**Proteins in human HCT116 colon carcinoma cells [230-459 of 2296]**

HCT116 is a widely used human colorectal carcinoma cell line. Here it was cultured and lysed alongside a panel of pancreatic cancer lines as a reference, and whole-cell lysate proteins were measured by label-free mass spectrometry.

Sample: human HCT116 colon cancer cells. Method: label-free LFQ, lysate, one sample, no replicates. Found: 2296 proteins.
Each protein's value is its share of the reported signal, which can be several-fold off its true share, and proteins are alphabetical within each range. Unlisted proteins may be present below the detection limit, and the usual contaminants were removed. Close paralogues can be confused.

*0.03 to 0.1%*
- AARS1 Alanine--tRNA ligase, cytoplasmic
- ACOT7/ACOT7L Cytosolic acyl coenzyme A thioester hydrolase
- ACTB/ACTBL2/POTEKP Actin, cytoplasmic 1
- ACTN1/ACTN2 Alpha-actinin-1
- ACTR3/ACTR3B/ACTR3C Actin-related protein 3
- ALYREF THO complex subunit 4
- ANP32A/ANP32D/ANP32CP Acidic leucine-rich nuclear phosphoprotein 32 family member A
- ANXA3 Annexin A3
- APEX1 DNA repair nuclease/redox regulator APEX1
- APRT Adenine phosphoribosyltransferase
- ARF4 ADP-ribosylation factor 4
- ATP1A1/ATP1A3/ATP1A4/… Sodium/potassium-transporting ATPase subunit alpha-1
- ATP5PO ATP synthase peripheral stalk subunit OSCP, mitochondrial
- BTF3 Transcription factor BTF3
- C1QBP Complement component 1 Q subcomponent-binding protein, mitochondrial
- CAD/CPS1 Multifunctional protein CAD
- CAND1/CAND2 Cullin-associated NEDD8-dissociated protein 1
- CANX Calnexin
- CAPN2/CAPN9 Calpain-2 catalytic subunit
- CAPNS1/CAPNS2 Calpain small subunit 1
- CAPZA1 F-actin-capping protein subunit alpha-1
- CAPZB F-actin-capping protein subunit beta
- CHORDC1 Cysteine and histidine-rich domain-containing protein 1
- CKMT1A/CKMT2 Creatine kinase U-type, mitochondrial
- COPA Coatomer subunit alpha
- COPB2 Coatomer subunit beta'
- COTL1 Coactosin-like protein
- CPNE3/CPNE8/CPNE5/… Copine-3
- CRABP2/CRABP1 Cellular retinoic acid-binding protein 2
- CS Citrate synthase, mitochondrial
- CTNND1 Catenin delta-1
- DARS1 Aspartate--tRNA ligase, cytoplasmic
- DDB1 DNA damage-binding protein 1
- DDX21 Nucleolar RNA helicase 2
- DDX3X/DDX3Y/DDX4 ATP-dependent RNA helicase DDX3X
- DNAJA1 DnaJ homolog subfamily A member 1
- DSTN Destrin
- EIF2S1 Eukaryotic translation initiation factor 2 subunit 1
- EIF2S3/EIF2S3B Eukaryotic translation initiation factor 2 subunit 3
- EIF3A Eukaryotic translation initiation factor 3 subunit A
- EIF3B Eukaryotic translation initiation factor 3 subunit B
- EIF3C/EIF3CL Eukaryotic translation initiation factor 3 subunit C
- EIF3E Eukaryotic translation initiation factor 3 subunit E
- EIF3L Eukaryotic translation initiation factor 3 subunit L
- EIF4H Eukaryotic translation initiation factor 4H
- EIF6 Eukaryotic translation initiation factor 6
- EPCAM Epithelial cell adhesion molecule
- ERH Enhancer of rudimentary homolog
- ESD S-formylglutathione hydrolase
- ETFA Electron transfer flavoprotein subunit alpha, mitochondrial
- FBL rRNA 2'-O-methyltransferase fibrillarin
- FUBP1 Far upstream element-binding protein 1
- FUS RNA-binding protein FUS
- G3BP1 Ras GTPase-activating protein-binding protein 1
- G6PD Glucose-6-phosphate 1-dehydrogenase
- GANAB Neutral alpha-glucosidase AB
- GARS1 Glycine--tRNA ligase
- GART Trifunctional purine biosynthetic protein adenosine-3
- GLO1 Lactoylglutathione lyase
- GLUD1/GLUD2 Glutamate dehydrogenase 1, mitochondrial
- GMPS GMP synthase [glutamine-hydrolyzing]
- GNB2/LZTS2 Guanine nucleotide-binding protein G(I)/G(S)/G(T) subunit beta-2
- GOT1 Aspartate aminotransferase, cytoplasmic
- GOT2 Aspartate aminotransferase, mitochondrial
- GSR Glutathione reductase, mitochondrial
- GSTO1 Glutathione S-transferase omega-1
- H2AZ2/H2AZ1 Histone H2A.V
- HADHA Trifunctional enzyme subunit alpha, mitochondrial
- HINT1 Adenosine 5'-monophosphoramidase HINT1
- HMGA1 High mobility group protein HMG-I/HMG-Y
- HMGCS1/HMGCS2 Hydroxymethylglutaryl-CoA synthase, cytoplasmic
- HNRNPA0 Heterogeneous nuclear ribonucleoprotein A0
- HNRNPAB Heterogeneous nuclear ribonucleoprotein A/B
- HNRNPF Heterogeneous nuclear ribonucleoprotein F
- HNRNPH3 Heterogeneous nuclear ribonucleoprotein H3
- HNRNPR Heterogeneous nuclear ribonucleoprotein R
- HSP90AB2P Putative heat shock protein HSP 90-beta 2
- HYOU1/TEX15 Hypoxia up-regulated protein 1
- IARS1 Isoleucine--tRNA ligase, cytoplasmic
- IDH1 Isocitrate dehydrogenase [NADP] cytoplasmic
- IGF2BP3 Insulin-like growth factor 2 mRNA-binding protein 3
- ILF2 Interleukin enhancer-binding factor 2
- ILF3 Interleukin enhancer-binding factor 3
- IPO5/RANBP6 Importin-5
- IQGAP1 Ras GTPase-activating-like protein IQGAP1
- KARS1 Lysine--tRNA ligase
- KPNA2 Importin subunit alpha-1
- LAP3 Cytosol aminopeptidase
- LMNB2 Lamin-B2
- LTA4H Leukotriene A-4 hydrolase
- MAPRE1 Microtubule-associated protein RP/EB family member 1
- MAT2A/MAT1A S-adenosylmethionine synthase isoform type-2
- MCM2 DNA replication licensing factor MCM2
- MCM3 DNA replication licensing factor MCM3
- MCM4/MCM8 DNA replication licensing factor MCM4
- MCM5 DNA replication licensing factor MCM5
- MCM6 DNA replication licensing factor MCM6
- MCM7 DNA replication licensing factor MCM7
- ME1 NADP-dependent malic enzyme
- METAP2 Methionine aminopeptidase 2
- MTAP S-methyl-5'-thioadenosine phosphorylase
- MTHFD1 C-1-tetrahydrofolate synthase, cytoplasmic
- MYL12A/MYL12B Myosin regulatory light chain 12A
- NACA/NACA4P Nascent polypeptide-associated complex subunit alpha
- NAP1L1 Nucleosome assembly protein 1-like 1
- NASP Nuclear autoantigenic sperm protein
- NOLC1 Nucleolar and coiled-body phosphoprotein 1
- NPEPPS/NPEPPSL1 Puromycin-sensitive aminopeptidase
- NQO1 NAD(P)H dehydrogenase [quinone] 1
- NUDC Nuclear migration protein nudC
- OLA1 Obg-like ATPase 1
- PCBP1 Poly(rC)-binding protein 1
- PDCD6IP Programmed cell death 6-interacting protein
- PFKP ATP-dependent 6-phosphofructokinase, platelet type
- PLIN3 Perilipin-3
- PPID Peptidyl-prolyl cis-trans isomerase D
- PPP1CA Serine/threonine-protein phosphatase PP1-alpha catalytic subunit
- PRDX5 Peroxiredoxin-5, mitochondrial
- PRMT1/PRMT8 Protein arginine N-methyltransferase 1
- PRPF19 Pre-mRNA-processing factor 19
- PRPF8 Pre-mRNA-processing-splicing factor 8
- PSAP Prosaposin
- PSAT1 Phosphoserine aminotransferase
- PSMA1 Proteasome subunit alpha type-1
- PSMA2 Proteasome subunit alpha type-2
- PSMA3 Proteasome subunit alpha type-3
- PSMA4 Proteasome subunit alpha type-4
- PSMA5 Proteasome subunit alpha type-5
- PSMA6 Proteasome subunit alpha type-6
- PSMA7/PSMA8 Proteasome subunit alpha type-7
- PSMB5 Proteasome subunit beta type-5
- PSMC1 26S proteasome regulatory subunit 4
- PSMC2 26S proteasome regulatory subunit 7
- PSMC3 26S proteasome regulatory subunit 6A
- PSMC4 26S proteasome regulatory subunit 6B
- PSMC5 26S proteasome regulatory subunit 8
- PSMD1 26S proteasome non-ATPase regulatory subunit 1
- PSMD11 26S proteasome non-ATPase regulatory subunit 11
- PSMD13 26S proteasome non-ATPase regulatory subunit 13
- PUF60 Poly(U)-binding-splicing factor PUF60
- PYGL Glycogen phosphorylase, liver form
- QARS1 Glutamine--tRNA ligase
- RAB1A/RAB15 Ras-related protein Rab-1A
- RANBP1/PKIB Ran-specific GTPase-activating protein
- RANGAP1 Ran GTPase-activating protein 1
- RARS1 Arginine--tRNA ligase, cytoplasmic
- RBBP4 Histone-binding protein RBBP4
- RBMX/RBMXL2/RCOR2/… RNA-binding motif protein, X chromosome
- RHOA Transforming protein RhoA
- RNH1 Ribonuclease inhibitor
- RPL14 Large ribosomal subunit protein eL14
- RPL21 Large ribosomal subunit protein eL21
- RPL22 Large ribosomal subunit protein eL22
- RPL22L1 Ribosomal protein eL22-like
- RPL23 Large ribosomal subunit protein uL14
- RPL24 Large ribosomal subunit protein eL24
- RPL26 Large ribosomal subunit protein uL24
- RPL27A Large ribosomal subunit protein uL15
- RPL29 Large ribosomal subunit protein eL29
- RPL30 Large ribosomal subunit protein eL30
- RPL31 Large ribosomal subunit protein eL31
- RPL35 Large ribosomal subunit protein uL29
- RPL35A Large ribosomal subunit protein eL33
- RPL36 Large ribosomal subunit protein eL36
- RPL36A Large ribosomal subunit protein eL42
- RPS10/RPS10P5 Small ribosomal subunit protein eS10
- RPS14 Small ribosomal subunit protein uS11
- RPS15A Small ribosomal subunit protein uS8
- RPS17 Small ribosomal subunit protein eS17
- RPS20 Small ribosomal subunit protein uS10
- RPS21 Small ribosomal subunit protein eS21
- RPS23 Small ribosomal subunit protein uS12
- RPS26/RPS26P11 Small ribosomal subunit protein eS26
- RPS27A/UBA52/UBB/… Ubiquitin-ribosomal protein eS31 fusion protein
- RPS28 Small ribosomal subunit protein eS28
- RSL1D1 Ribosomal L1 domain-containing protein 1
- RUVBL2 RuvB-like 2
- S100A11 Protein S100-A11
- SEPTIN9 Septin-9
- SERBP1 SERPINE1 mRNA-binding protein 1
- SERPINH1 Serpin H1
- SF3B1 Splicing factor 3B subunit 1
- SF3B2 Splicing factor 3B subunit 2
- SF3B3 Splicing factor 3B subunit 3
- SHMT2 Serine hydroxymethyltransferase, mitochondrial
- SLC25A3 Solute carrier family 25 member 3
- SLC25A5 ADP/ATP translocase 2
- SLC3A2 Amino acid transporter heavy chain SLC3A2
- SND1 Staphylococcal nuclease domain-containing protein 1
- SNRNP200 U5 small nuclear ribonucleoprotein 200 kDa helicase
- SNRNP70 U1 small nuclear ribonucleoprotein 70 kDa
- SNRPD1 Small nuclear ribonucleoprotein Sm D1
- SNRPD2 Small nuclear ribonucleoprotein Sm D2
- SOD1 Superoxide dismutase [Cu-Zn]
- SPTAN1 Spectrin alpha chain, non-erythrocytic 1
- SPTBN1 Spectrin beta chain, non-erythrocytic 1
- SRSF1 Serine/arginine-rich splicing factor 1
- SRSF2 Serine/arginine-rich splicing factor 2
- SRSF3 Serine/arginine-rich splicing factor 3
- SRSF7 Serine/arginine-rich splicing factor 7
- SSB Lupus La protein
- SSRP1 FACT complex subunit SSRP1
- STMN1/STMN4/SREBF1 Stathmin
- SUMO2/SUMO4 Small ubiquitin-related modifier 2
- SUPT16H FACT complex subunit SPT16
- TAGLN2 Transgelin-2
- TALDO1 Transaldolase
- TARS1/TARS3 Threonine--tRNA ligase 1, cytoplasmic
- TBCA Tubulin-specific chaperone A
- TMSB4X Thymosin beta-4
- TPM4 Tropomyosin alpha-4 chain
- TRAP1 Heat shock protein 75 kDa, mitochondrial
- TTLL12 Tubulin--tyrosine ligase-like protein 12
- TUBB2B Tubulin beta-2B chain
- TUBB8 Tubulin beta-8 chain
- TXNDC5 Thioredoxin domain-containing protein 5
- U2AF1/U2AF1L4 Splicing factor U2AF 35 kDa subunit
- UBE2L3/UBE2L5 Ubiquitin-conjugating enzyme E2 L3
- UBE2N/UBE2NL Ubiquitin-conjugating enzyme E2 N
- UGDH UDP-glucose 6-dehydrogenase
- UQCRC1 Cytochrome b-c1 complex subunit 1, mitochondrial
- USP5 Ubiquitin carboxyl-terminal hydrolase 5
- VARS1 Valine--tRNA ligase
- VDAC2 Non-selective voltage-gated ion channel VDAC2
- WDR1 WD repeat-containing protein 1
- XPO1 Exportin-1
- YARS1 Tyrosine--tRNA ligase, cytoplasmic
- YWHAB 14-3-3 protein beta/alpha
- YWHAG 14-3-3 protein gamma
- YWHAH 14-3-3 protein eta